**Methylguanine**

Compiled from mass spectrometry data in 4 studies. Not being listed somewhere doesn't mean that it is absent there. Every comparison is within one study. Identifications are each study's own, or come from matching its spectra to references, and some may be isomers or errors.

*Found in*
• larva (Danio rerio) | 1 study
• neutrophils (Homo sapiens) | 1 study
• liver (Mus musculus) | 1 study
• adult female worms (Schistosoma mansoni) | 1 study

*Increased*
• neutrophils isolated from human blood | severe vs mild COVID-19 | 6.6x (n=26)